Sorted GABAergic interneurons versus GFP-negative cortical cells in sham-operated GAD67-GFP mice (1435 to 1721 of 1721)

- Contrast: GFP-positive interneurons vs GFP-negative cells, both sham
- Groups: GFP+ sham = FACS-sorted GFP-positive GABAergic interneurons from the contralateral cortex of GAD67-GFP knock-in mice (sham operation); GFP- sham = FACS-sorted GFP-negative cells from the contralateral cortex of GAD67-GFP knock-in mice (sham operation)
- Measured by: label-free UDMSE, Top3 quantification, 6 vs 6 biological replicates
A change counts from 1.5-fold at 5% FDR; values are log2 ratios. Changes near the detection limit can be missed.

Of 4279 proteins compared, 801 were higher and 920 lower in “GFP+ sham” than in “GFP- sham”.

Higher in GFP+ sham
- Arvcf (Splicing regulator ARVCF) [P98203]	+0.7, 3/3 agree
- Arpin (Arpin) [Q9D0A3]	+0.7, 6/6 agree
- Cfl2 (Cofilin-2) [P45591]	+0.7, 6/6 agree
- Ppa1 (Inorganic pyrophosphatase) [Q9D819]	+0.7, 6/6 agree
- Dek (Protein DEK) [Q7TNV0]	+0.7, 6/6 agree
- Kifbp (KIF-binding protein) [Q6ZPU9]	+0.7, 6/6 agree
- Sumo2 (Small ubiquitin-related modifier 2) [P61957]	+0.7, 5/6 agree
- Cubn (Cubilin) [Q9JLB4]	+0.7, 6/6 agree
- Ddx17 (Probable ATP-dependent RNA helicase DDX17) [Q501J6]	+0.7, 6/6 agree
- Sipa1l1 (Signal-induced proliferation-associated 1-like protein 1) [Q8C0T5]	+0.7, 6/6 agree
- Fkbp3 (Peptidyl-prolyl cis-trans isomerase FKBP3) [Q62446]	+0.7, 6/6 agree
- Terf2ip (Telomeric repeat-binding factor 2-interacting protein 1) [Q91VL8]	+0.7, 6/6 agree
- Ccp110 (Centriolar coiled-coil protein of 110 kDa) [Q7TSH4]	+0.7, 6/6 agree
- Kat6b (Histone acetyltransferase KAT6B) [Q8BRB7]	+0.7, 5/5 agree
- Xrcc6 (X-ray repair cross-complementing protein 6) [P23475]	+0.7, 6/6 agree
- Sap18 (Histone deacetylase complex subunit SAP18) [O55128]	+0.7, 6/6 agree
- Greb1l (GREB1-like protein) [B9EJV3]	+0.7, 5/6 agree
- Tubg1 (Tubulin gamma-1 chain) [P83887]	+0.7, 5/5 agree
- Arhgef17 (Rho guanine nucleotide exchange factor 17) [Q80U35]	+0.7, 5/5 agree
- Tubb2b (Tubulin beta-2B chain) [Q9CWF2]	+0.7, 6/6 agree
- Ndufv3 (NADH dehydrogenase [ubiquinone] flavoprotein 3, mitochondrial) [Q8BK30]	+0.7, 6/6 agree
- Ctdspl2 (CTD small phosphatase-like protein 2) [Q8BG15]	+0.7, 6/6 agree
- Cend1 (Cell cycle exit and neuronal differentiation protein 1) [Q9JKC6]	+0.7, 6/6 agree
- Lrrc40 (Leucine-rich repeat-containing protein 40) [Q9CRC8]	+0.7, 4/4 agree
- Pde4dip (Myomegalin) [Q80YT7]	+0.7, 5/5 agree
- Tbl1x (F-box-like/WD repeat-containing protein TBL1X) [Q9QXE7]	+0.7, 6/6 agree
- Lamc2 (Laminin subunit gamma-2) [Q61092]	+0.7, 5/6 agree
- Plcl1 (Inactive phospholipase C-like protein 1) [Q3USB7]	+0.7, 5/5 agree
- Camk2a (Calcium/calmodulin-dependent protein kinase type II subunit alpha) [P11798]	+0.7, 6/6 agree
- Heatr5b (HEAT repeat-containing protein 5B) [Q8C547]	+0.7, 6/6 agree
- Gtf2ird2 (General transcription factor II-I repeat domain-containing protein 2) [Q99NI3]	+0.7, 5/6 agree
- Pik3r1 (Phosphatidylinositol 3-kinase regulatory subunit alpha) [P26450]	+0.7, 6/6 agree
- Strn (Striatin) [O55106]	+0.7, 6/6 agree
- Wdr70 (WD repeat-containing protein 70) [Q3TWF6]	+0.7, 5/5 agree
- Bax (Apoptosis regulator BAX) [Q07813]	+0.7, 6/6 agree
- Ckap4 (Cytoskeleton-associated protein 4) [Q8BMK4]	+0.7, 5/6 agree
- Ttc5 (Tetratricopeptide repeat protein 5) [Q99LG4]	+0.7, 5/5 agree
- Fam135a (Protein FAM135A) [Q6NS59]	+0.7, 5/5 agree
- Nrdc (Nardilysin) [Q8BHG1]	+0.6, 6/6 agree
- Xrn2 (5'-3' exoribonuclease 2) [Q9DBR1]	+0.6, 6/6 agree
- Pls1 (Plastin-1) [Q3V0K9]	+0.6, 2/2 agree
- Zc3h15 (Zinc finger CCCH domain-containing protein 15) [Q3TIV5]	+0.6, 6/6 agree
- Akna (Microtubule organization protein AKNA) [Q80VW7]	+0.6, 6/6 agree
- Atf7ip (Activating transcription factor 7-interacting protein 1) [Q7TT18]	+0.6, 6/6 agree
- Rap1gap (Rap1 GTPase-activating protein 1) [A2ALS5]	+0.6, 6/6 agree
- Slc25a31 (ADP/ATP translocase 4) [Q3V132]	+0.6, 6/6 agree
- Khdrbs2 (KH domain-containing, RNA-binding, signal transduction-associated protein 2) [Q9WU01]	+0.6, 5/6 agree
- Kdm3b (Lysine-specific demethylase 3B) [Q6ZPY7]	+0.6, 6/6 agree
- Snta1 (Alpha-1-syntrophin) [Q61234]	+0.6, 5/5 agree
- Rlbp1 (Retinaldehyde-binding protein 1) [Q9Z275]	+0.6, 6/6 agree
- Cyb5b (Cytochrome b5 type B) [Q9CQX2]	+0.6, 6/6 agree
- Mapk9 (Mitogen-activated protein kinase 9) [Q9WTU6]	+0.6, 6/6 agree
- Wdr77 (Methylosome protein WDR77) [Q99J09]	+0.6, 6/6 agree
- Prrc1 (Protein PRRC1) [Q3UPH1]	+0.6, 6/6 agree
- Ccdc88b (Coiled-coil domain-containing protein 88B) [Q4QRL3]	+0.6, 6/6 agree
- Pacsin1 (Protein kinase C and casein kinase substrate in neurons protein 1) [Q61644]	+0.6, 6/6 agree
- Rars1 (Arginine--tRNA ligase, cytoplasmic) [Q9D0I9]	+0.6, 6/6 agree
- Itgad (Integrin alpha-D) [Q3V0T4]	+0.6, 5/6 agree
- Tcerg1 (Transcription elongation regulator 1) [Q8CGF7]	+0.6, 5/6 agree
- Pgm2l1 (Glucose 1,6-bisphosphate synthase) [Q8CAA7]	+0.6, 4/4 agree
- Polr2a (DNA-directed RNA polymerase II subunit RPB1) [P08775]	+0.6, 6/6 agree
- Osbpl8 (Oxysterol-binding protein-related protein 8) [B9EJ86]	+0.6, 6/6 agree
- Patj (InaD-like protein) [Q63ZW7]	+0.6, 6/6 agree
- Cct6a (T-complex protein 1 subunit zeta) [P80317]	+0.6, 6/6 agree
- Pdcd4 (Programmed cell death protein 4) [Q61823]	+0.6, 6/6 agree
- Nrbp1 (Nuclear receptor-binding protein) [Q99J45]	+0.6, 6/6 agree
- Col11a2 (Collagen alpha-2(XI) chain) [Q64739]	+0.6, 6/6 agree
- Strap (Serine-threonine kinase receptor-associated protein) [Q9Z1Z2]	+0.6, 6/6 agree
- Cdc16 (Cell division cycle protein 16 homolog) [Q8R349]	+0.6, 6/6 agree
- Snrnp200 (U5 small nuclear ribonucleoprotein 200 kDa helicase) [Q6P4T2]	+0.6, 6/6 agree
- Hsd17b4 (Peroxisomal multifunctional enzyme type 2) [P51660]	+0.6, 5/6 agree
- Ablim1 (Actin-binding LIM protein 1) [Q8K4G5]	+0.6, 6/6 agree
- Hnrnpa1 (Heterogeneous nuclear ribonucleoprotein A1) [P49312]	+0.6, 6/6 agree
- Eno2 (Gamma-enolase) [P17183]	+0.6, 6/6 agree
- Nuf2 (Kinetochore protein Nuf2) [Q99P69]	+0.6, 6/6 agree
- Galc (Galactocerebrosidase) [P54818]	+0.6, 6/6 agree
- FAM120A (Constitutive coactivator of PPAR-gamma-like protein 1) [Q6A0A9]	+0.6, 6/6 agree
- Sqstm1 (Sequestosome-1) [Q64337]	+0.6, 6/6 agree
- Unc45a (Protein unc-45 homolog A) [Q99KD5]	+0.6, 5/5 agree
- Scyl1 (N-terminal kinase-like protein) [Q9EQC5]	+0.6, 6/6 agree
- Fahd2a (Oxaloacetate tautomerase Fahd2a, mitochondrial) [Q3TC72]	+0.6, 6/6 agree
- Rpl21 (Large ribosomal subunit protein eL21) [O09167]	+0.6, 5/6 agree
- Tfip11 (Tuftelin-interacting protein 11) [Q9ERA6]	+0.6, 6/6 agree
- Kri1 (Protein KRI1 homolog) [Q8VDQ9]	+0.6, 5/6 agree
- Ybx1 (Y-box-binding protein 1) [P62960]	+0.6, 6/6 agree
- Tbcb (Tubulin-folding cofactor B) [Q9D1E6]	+0.6, 6/6 agree
- Hdac2 (Histone deacetylase 2) [P70288]	+0.6, 6/6 agree
- Tnik (Traf2 and NCK-interacting protein kinase) [P83510]	+0.6, 6/6 agree
- Prkdc (DNA-dependent protein kinase catalytic subunit) [P97313]	+0.6, 6/6 agree
- Arfgap1 (ADP-ribosylation factor GTPase-activating protein 1) [Q9EPJ9]	+0.6, 6/6 agree
- Kit (Mast/stem cell growth factor receptor Kit) [P05532]	+0.6, 4/4 agree
- Necap2 (Adaptin ear-binding coat-associated protein 2) [Q9D1J1]	+0.6, 5/5 agree
- Acat2 (Acetyl-CoA acetyltransferase, cytosolic) [Q8CAY6]	+0.6, 5/6 agree
- Rad23b (UV excision repair protein RAD23 homolog B) [P54728]	+0.6, 6/6 agree
- Rpgrip1 (X-linked retinitis pigmentosa GTPase regulator-interacting protein 1) [Q9EPQ2]	+0.6, 6/6 agree
- Ctps1 (CTP synthase 1) [P70698]	+0.6, 6/6 agree
- G3bp2 (Ras GTPase-activating protein-binding protein 2) [P97379]	+0.6, 6/6 agree
- Sf1 (Splicing factor 1) [Q64213]	+0.6, 6/6 agree
- Znf512 (Zinc finger protein 512) [Q69Z99]	+0.6, 6/6 agree
- Cgnl1 (Cingulin-like protein 1) [Q6AW69]	+0.6, 6/6 agree
- Wdr81 (WD repeat-containing protein 81) [Q5ND34]	+0.6, 6/6 agree
- Thoc3 (THO complex subunit 3) [Q8VE80]	+0.6, 6/6 agree
- Rtcb (RNA-splicing ligase RtcB homolog) [Q99LF4]	+0.6, 6/6 agree
- Ncbp2 (Nuclear cap-binding protein subunit 2) [Q9CQ49]	+0.6, 6/6 agree
- Rnps1 (RNA-binding protein with serine-rich domain 1) [Q99M28]	+0.6, 6/6 agree

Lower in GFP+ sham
- Capn2 (Calpain-2 catalytic subunit) [O08529]	-0.8, 6/6 agree
- Csf1r (Macrophage colony-stimulating factor 1 receptor) [P09581]	-0.8, 6/6 agree
- Grk3 (G protein-coupled receptor kinase 3) [Q3UYH7]	-0.8, 3/3 agree
- Ahcyl2 (Putative adenosylhomocysteinase 3) [Q68FL4]	-0.8, 6/6 agree
- Gak (Cyclin-G-associated kinase) [Q99KY4]	-0.8, 6/6 agree
- Iqgap1 (Ras GTPase-activating-like protein IQGAP1) [Q9JKF1]	-0.8, 5/5 agree
- Nbea (Neurobeachin) [Q9EPN1]	-0.8, 6/6 agree
- Rac1 (Ras-related C3 botulinum toxin substrate 1) [P63001]	-0.8, 6/6 agree
- Ccdc18 (Coiled-coil domain-containing protein 18) [Q640L5]	-0.8, 6/6 agree
- Timm44 (Mitochondrial import inner membrane translocase subunit TIM44) [O35857]	-0.8, 6/6 agree
- Git2 (ARF GTPase-activating protein GIT2) [Q9JLQ2]	-0.8, 4/4 agree
- Itpr3 (Inositol 1,4,5-trisphosphate-gated calcium channel ITPR3) [P70227]	-0.8, 6/6 agree
- Gpd1l (Glycerol-3-phosphate dehydrogenase 1-like protein) [Q3ULJ0]	-0.8, 6/6 agree
- Psat1 (Phosphoserine aminotransferase) [Q99K85]	-0.8, 6/6 agree
- Synj2 (Synaptojanin-2) [Q9D2G5]	-0.8, 5/5 agree
- Eefsec (Selenocysteine-specific elongation factor) [Q9JHW4]	-0.8, 4/4 agree
- Mlec (Malectin) [Q6ZQI3]	-0.8, 6/6 agree
- Ddi2 (Protein DDI1 homolog 2) [A2ADY9]	-0.8, 6/6 agree
- Akap9 (A-kinase anchor protein 9) [Q70FJ1]	-0.8, 6/6 agree
- Uqcr10 (Cytochrome b-c1 complex subunit 9) [Q8R1I1]	-0.8, 6/6 agree
- Fabp7 (Fatty acid-binding protein, brain) [P51880]	-0.8, 6/6 agree
- Tpt1 (Translationally-controlled tumor protein) [P63028]	-0.8, 5/6 agree
- Map1s (Microtubule-associated protein 1S) [Q8C052]	-0.8, 6/6 agree
- Mob1a (MOB kinase activator 1A) [Q921Y0]	-0.8, 6/6 agree
- Lamp2 (Lysosome-associated membrane glycoprotein 2) [P17047]	-0.8, 5/5 agree
- Far1 (Fatty acyl-CoA reductase 1) [Q922J9]	-0.8, 6/6 agree
- Huwe1 (E3 ubiquitin-protein ligase HUWE1) [Q7TMY8]	-0.8, 5/6 agree
- Dad1 (Dolichyl-diphosphooligosaccharide--protein glycosyltransferase subunit DAD1) [P61804]	-0.8, 6/6 agree
- Stx7 (Syntaxin-7) [O70439]	-0.8, 5/5 agree
- Nub1 (NEDD8 ultimate buster 1) [P54729]	-0.8, 6/6 agree
- Rbm42 (RNA-binding protein 42) [Q91V81]	-0.8, 6/6 agree
- Slu7 (Pre-mRNA-splicing factor SLU7) [Q8BHJ9]	-0.7, 6/6 agree
- Trim24 (Transcription intermediary factor 1-alpha) [Q64127]	-0.7, 6/6 agree
- Cluh (Clustered mitochondria protein homolog) [Q5SW19]	-0.7, 5/5 agree
- Cpne1 (Copine-1) [Q8C166]	-0.7, 4/4 agree
- Hdac1 (Histone deacetylase 1) [O09106]	-0.7, 6/6 agree
- Myh14 (Myosin-14) [Q6URW6]	-0.7, 5/6 agree
- Snd1 (Staphylococcal nuclease domain-containing protein 1) [Q78PY7]	-0.7, 6/6 agree
- Agrn (Agrin) [A2ASQ1]	-0.7, 6/6 agree
- Tecr (Very-long-chain enoyl-CoA reductase) [Q9CY27]	-0.7, 6/6 agree
- Psmc4 (26S proteasome regulatory subunit 6B) [P54775]	-0.7, 3/3 agree
- Dab2ip (Disabled homolog 2-interacting protein) [Q3UHC7]	-0.7, 5/5 agree
- Magee1 (Melanoma-associated antigen E1) [Q6PCZ4]	-0.7, 6/6 agree
- Gapdh (Glyceraldehyde-3-phosphate dehydrogenase) [P16858]	-0.7, 6/6 agree
- Ap3b2 (AP-3 complex subunit beta-2) [Q9JME5]	-0.7, 5/6 agree
- Hip1r (Huntingtin-interacting protein 1-related protein) [Q9JKY5]	-0.7, 6/6 agree
- Ppp1r26 (Protein phosphatase 1 regulatory subunit 26) [Q6A025]	-0.7, 2/2 agree
- C3 (Complement C3) [P01027]	-0.7, 6/6 agree
- Vars1 (Valine--tRNA ligase) [Q9Z1Q9]	-0.7, 5/6 agree
- Ccdc175 (Coiled-coil domain-containing protein 175) [E9PVB3]	-0.7, 6/6 agree
- Nomo1 (BOS complex subunit NOMO1) [Q6GQT9]	-0.7, 6/6 agree
- Zmym3 (Zinc finger MYM-type protein 3) [Q9JLM4]	-0.7, 6/6 agree
- Ptgr2 (Prostaglandin reductase 2) [Q8VDQ1]	-0.7, 6/6 agree
- Hectd1 (E3 ubiquitin-protein ligase HECTD1) [Q69ZR2]	-0.7, 6/6 agree
- Cpsf4 (Cleavage and polyadenylation specificity factor subunit 4) [Q8BQZ5]	-0.7, 5/5 agree
- Atic (Bifunctional purine biosynthesis protein ATIC) [Q9CWJ9]	-0.7, 5/6 agree
- Ybx3 (Y-box-binding protein 3) [Q9JKB3]	-0.7, 6/6 agree
- Idh3a (Isocitrate dehydrogenase [NAD] subunit alpha, mitochondrial) [Q9D6R2]	-0.7, 6/6 agree
- Etfdh (Electron transfer flavoprotein-ubiquinone oxidoreductase, mitochondrial) [Q921G7]	-0.7, 6/6 agree
- Bag5 (BAG family molecular chaperone regulator 5) [Q8CI32]	-0.7, 5/5 agree
- Psmb7 (Proteasome subunit beta type-7) [P70195]	-0.7, 6/6 agree
- Rap1a (Ras-related protein Rap-1A) [P62835]	-0.7, 6/6 agree
- Piezo1 (Piezo-type mechanosensitive ion channel component 1) [E2JF22]	-0.7, 4/4 agree
- Lasp1 (LIM and SH3 domain protein 1) [Q61792]	-0.7, 6/6 agree
- Plpp3 (Phospholipid phosphatase 3) [Q99JY8]	-0.7, 4/5 agree
- Ssr1 (Translocon-associated protein subunit alpha) [Q9CY50]	-0.7, 5/6 agree
- Wnk2 (Serine/threonine-protein kinase WNK2) [Q3UH66]	-0.7, 6/6 agree
- Galk2 (N-acetylgalactosamine kinase) [Q68FH4]	-0.7, 2/2 agree
- Plxna1 (Plexin-A1) [P70206]	-0.7, 6/6 agree
- Tnpo1 (Transportin-1) [Q8BFY9]	-0.7, 6/6 agree
- Syngap1 (Ras/Rap GTPase-activating protein SynGAP) [F6SEU4]	-0.7, 6/6 agree
- Helz (Probable helicase with zinc finger domain) [Q6DFV5]	-0.7, 5/6 agree
- Zfp292 (Zinc finger protein 292) [Q9Z2U2]	-0.7, 3/3 agree
- Tm9sf2 (Transmembrane 9 superfamily member 2) [P58021]	-0.7, 6/6 agree
- Myl12b (Myosin regulatory light chain 12B) [Q3THE2]	-0.7, 6/6 agree
- Acss2 (Acetyl-coenzyme A synthetase, cytoplasmic) [Q9QXG4]	-0.7, 6/6 agree
- Lsm8 (U6 snRNA-associated Sm-like protein LSm8) [Q6ZWM4]	-0.7, 5/6 agree
- Dnai4 (Dynein axonemal intermediate chain 4) [E9PYY5]	-0.7, 4/4 agree
- Asl (Argininosuccinate lyase) [Q91YI0]	-0.7, 5/5 agree
- Ndufs2 (NADH dehydrogenase [ubiquinone] iron-sulfur protein 2, mitochondrial) [Q91WD5]	-0.7, 5/6 agree
- Exosc10 (Exosome complex component 10) [P56960]	-0.7, 5/5 agree
- Bend3 (BEN domain-containing protein 3) [Q6PAL0]	-0.7, 2/2 agree
- Rpn2 (Dolichyl-diphosphooligosaccharide--protein glycosyltransferase subunit 2) [Q9DBG6]	-0.7, 6/6 agree
- Calu (Calumenin) [O35887]	-0.7, 6/6 agree
- Cpox (Oxygen-dependent coproporphyrinogen-III oxidase, mitochondrial) [P36552]	-0.7, 6/6 agree
- Nudt16 (U8 snoRNA-decapping enzyme) [Q6P3D0]	-0.7, 4/4 agree
- Ctnnd1 (Catenin delta-1) [P30999]	-0.7, 6/6 agree
- Prkaca (cAMP-dependent protein kinase catalytic subunit alpha) [P05132]	-0.7, 6/6 agree
- Myt1l (Myelin transcription factor 1-like protein) [P97500]	-0.7, 3/3 agree
- Rb1cc1 (RB1-inducible coiled-coil protein 1) [Q9ESK9]	-0.7, 6/6 agree
- Snx32 (Sorting nexin-32) [Q80ZJ7]	-0.7, 5/6 agree
- Hdhd2 (Haloacid dehalogenase-like hydrolase domain-containing protein 2) [Q3UGR5]	-0.7, 4/4 agree
- Tax1bp3 (Tax1-binding protein 3) [Q9DBG9]	-0.7, 6/6 agree
- Cpd (Carboxypeptidase D) [O89001]	-0.7, 2/2 agree
- Cox6c (Cytochrome c oxidase subunit 6C) [Q9CPQ1]	-0.7, 6/6 agree
- Lmnb2 (Lamin-B2) [P21619]	-0.7, 6/6 agree
- Ros1 (Proto-oncogene tyrosine-protein kinase ROS) [Q78DX7]	-0.7, 6/6 agree
- Ankfy1 (Rabankyrin-5) [Q810B6]	-0.7, 6/6 agree
- D1Pas1 (Putative ATP-dependent RNA helicase Pl10) [P16381]	-0.7, 6/6 agree
- Alad (Delta-aminolevulinic acid dehydratase) [P10518]	-0.7, 6/6 agree
- Bcl7b (B-cell CLL/lymphoma 7 protein family member B) [Q921K9]	-0.7, 6/6 agree
- Reep5 (Receptor expression-enhancing protein 5) [Q60870]	-0.7, 6/6 agree
- Ap1b1 (AP-1 complex subunit beta-1) [O35643]	-0.7, 6/6 agree
- Chd1 (Chromodomain-helicase-DNA-binding protein 1) [P40201]	-0.7, 6/6 agree
- Clint1 (Clathrin interactor 1) [Q99KN9]	-0.7, 6/6 agree
- Ppt1 (Palmitoyl-protein thioesterase 1) [O88531]	-0.7, 5/6 agree
- Rps20 (Small ribosomal subunit protein uS10) [P60867]	-0.7, 5/6 agree
- Tom1 (Target of Myb1 membrane trafficking protein) [O88746]	-0.7, 4/4 agree
- Prag1 (Inactive tyrosine-protein kinase PRAG1) [Q571I4]	-0.7, 6/6 agree
- Wars1 (Tryptophan--tRNA ligase, cytoplasmic) [P32921]	-0.7, 5/6 agree
- Eif3l (Eukaryotic translation initiation factor 3 subunit L) [Q8QZY1]	-0.7, 6/6 agree
- Ndufa13 (NADH dehydrogenase [ubiquinone] 1 alpha subcomplex subunit 13) [Q9ERS2]	-0.6, 6/6 agree
- Atad3a (ATPase family AAA domain-containing protein 3A) [Q925I1]	-0.6, 6/6 agree
- Sec62 (Translocation protein SEC62) [Q8BU14]	-0.6, 6/6 agree
- Znf207 (BUB3-interacting and GLEBS motif-containing protein ZNF207) [Q9JMD0]	-0.6, 6/6 agree
- Bicdl2 (BICD family-like cargo adapter 2) [Q8CHW5]	-0.6, 3/3 agree
- Blmh (Bleomycin hydrolase) [Q8R016]	-0.6, 5/6 agree
- Acyp1 (Acylphosphatase-1) [P56376]	-0.6, 6/6 agree
- Sec31a (Protein transport protein Sec31A) [Q3UPL0]	-0.6, 6/6 agree
- Ssbp1 (Single-stranded DNA-binding protein, mitochondrial) [Q9CYR0]	-0.6, 6/6 agree
- Psmd13 (26S proteasome non-ATPase regulatory subunit 13) [Q9WVJ2]	-0.6, 5/6 agree
- Esd (S-formylglutathione hydrolase) [Q9R0P3]	-0.6, 6/6 agree
- Eps15l1 (Epidermal growth factor receptor substrate 15-like 1) [Q60902]	-0.6, 5/6 agree
- Ip6k1 (Inositol hexakisphosphate kinase 1) [Q6PD10]	-0.6, 5/5 agree
- Cacna1a (Voltage-dependent P/Q-type calcium channel subunit alpha-1A) [P97445]	-0.6, 6/6 agree
- A2ml1 (Alpha-2-macroglobulin-like protein 1) [Q3UU35]	-0.6, 6/6 agree
- Kpna4 (Importin subunit alpha-3) [O35343]	-0.6, 6/6 agree
- Ubap2l (Ubiquitin-associated protein 2-like) [Q80X50]	-0.6, 6/6 agree
- Pnisr (Arginine/serine-rich protein PNISR) [A2AJT4]	-0.6, 6/6 agree
- Colgalt1 (Procollagen galactosyltransferase 1) [Q8K297]	-0.6, 5/5 agree
- Purb (Transcriptional regulator protein Pur-beta) [O35295]	-0.6, 6/6 agree
- Epb41l1 (Band 4.1-like protein 1) [Q9Z2H5]	-0.6, 5/6 agree
- Tpp2 (Tripeptidyl-peptidase 2) [Q64514]	-0.6, 6/6 agree
- Ndufs4 (NADH dehydrogenase [ubiquinone] iron-sulfur protein 4, mitochondrial) [Q9CXZ1]	-0.6, 6/6 agree
- Mrps31 (Small ribosomal subunit protein mS31) [Q61733]	-0.6, 6/6 agree
- Eef1b (Elongation factor 1-beta) [O70251]	-0.6, 6/6 agree
- Xpo1 (Exportin-1) [Q6P5F9]	-0.6, 6/6 agree
- Dpysl2 (Dihydropyrimidinase-related protein 2) [O08553]	-0.6, 5/6 agree
- Gsn (Gelsolin) [P13020]	-0.6, 6/6 agree
- Rbp1 (Retinol-binding protein 1) [Q00915]	-0.6, 6/6 agree
- Krt8 (Keratin, type II cytoskeletal 8) [P11679]	-0.6, 6/6 agree
- Git1 (ARF GTPase-activating protein GIT1) [Q68FF6]	-0.6, 6/6 agree
- Synj1 (Synaptojanin-1) [Q8CHC4]	-0.6, 5/6 agree
- Vim (Vimentin) [P20152]	-0.6, 6/6 agree
- Ago3 (Protein argonaute-3) [Q8CJF9]	-0.6, 3/3 agree
- Mbp (Myelin basic protein) [P04370]	-0.6, 6/6 agree
- Cbfb (Core-binding factor subunit beta) [Q08024]	-0.6, 6/6 agree
- Myo1c (Unconventional myosin-Ic) [Q9WTI7]	-0.6, 6/6 agree
- Adgrv1 (Adhesion G-protein coupled receptor V1) [Q8VHN7]	-0.6, 6/6 agree
- Eif3c (Eukaryotic translation initiation factor 3 subunit C) [Q8R1B4]	-0.6, 6/6 agree
- Tmem30a (Cell cycle control protein 50A) [Q8VEK0]	-0.6, 6/6 agree
- Cx3cr1 (CX3C chemokine receptor 1) [Q9Z0D9]	-0.6, 6/6 agree
- Ahcy (Adenosylhomocysteinase) [P50247]	-0.6, 6/6 agree
- Rab1b (Ras-related protein Rab-1B) [Q9D1G1]	-0.6, 6/6 agree
- Eci2 (Enoyl-CoA delta isomerase 2) [Q9WUR2]	-0.6, 6/6 agree
- Txlna (Alpha-taxilin) [Q6PAM1]	-0.6, 6/6 agree
- Rab7a (Ras-related protein Rab-7a) [P51150]	-0.6, 6/6 agree
- Hspa2 (Heat shock-related 70 kDa protein 2) [P17156]	-0.6, 6/6 agree
- Spr (Sepiapterin reductase) [Q64105]	-0.6, 5/6 agree
- Crip2 (Cysteine-rich protein 2) [Q9DCT8]	-0.6, 5/5 agree
- Gstp1 (Glutathione S-transferase P 1) [P19157]	-0.6, 6/6 agree
- Nudcd2 (NudC domain-containing protein 2) [Q9CQ48]	-0.6, 5/6 agree
- Mcts1 (Malignant T-cell-amplified sequence 1) [Q9DB27]	-0.6, 6/6 agree
- Cep135 (Centrosomal protein of 135 kDa) [Q6P5D4]	-0.6, 3/3 agree
- Ssr4 (Translocon-associated protein subunit delta) [Q62186]	-0.6, 6/6 agree
- Lrpprc (Leucine-rich PPR motif-containing protein, mitochondrial) [Q6PB66]	-0.6, 6/6 agree
- Actr1a (Alpha-centractin) [P61164]	-0.6, 5/6 agree
- Sacm1l (Phosphatidylinositol-3-phosphatase SAC1) [Q9EP69]	-0.6, 6/6 agree
- Nmt1 (Glycylpeptide N-tetradecanoyltransferase 1) [O70310]	-0.6, 4/4 agree
- Rbm25 (RNA-binding protein 25) [B2RY56]	-0.6, 6/6 agree
- Hk1 (Hexokinase-1) [P17710]	-0.6, 5/6 agree
- Ap3d1 (AP-3 complex subunit delta-1) [O54774]	-0.6, 6/6 agree
- Eif2s3y (Eukaryotic translation initiation factor 2 subunit 3, Y-linked) [Q9Z0N2]	-0.6, 6/6 agree
- Dbnl (Drebrin-like protein) [Q62418]	-0.6, 6/6 agree
- Echs1 (Enoyl-CoA hydratase, mitochondrial) [Q8BH95]	-0.6, 6/6 agree
- Pqbp1 (Polyglutamine-binding protein 1) [Q91VJ5]	-0.6, 5/6 agree
- Rps3a (Small ribosomal subunit protein eS1) [P97351]	-0.6, 5/6 agree
- Cnpy3 (Protein canopy homolog 3) [Q9DAU1]	-0.6, 6/6 agree
- Fn3krp (Ketosamine-3-kinase) [Q8K274]	-0.6, 2/2 agree
- Mthfd1 (C-1-tetrahydrofolate synthase, cytoplasmic) [Q922D8]	-0.6, 6/6 agree
- Thoc5 (THO complex subunit 5 homolog) [Q8BKT7]	-0.6, 6/6 agree
- Nefh (Neurofilament heavy polypeptide) [P19246]	-0.6, 5/6 agree